## Kinesin-like protein (KIF3A), Chlorocebus sabaeus [A0A0D9RMN6]

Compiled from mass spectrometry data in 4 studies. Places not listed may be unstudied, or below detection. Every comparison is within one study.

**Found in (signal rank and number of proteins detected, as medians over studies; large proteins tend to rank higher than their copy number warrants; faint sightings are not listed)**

- COS-7 cells; #2400 of 7900 (1 study)
- Vero E6 cells; #2600 of 5100 (2 studies, 960 to 4200)
- Vero E6 cells (Chlorocebus sabaeus with Severe acute respiratory syndrome coronavirus 2); #2600 of 4400 (3 studies, 1100 to 4000)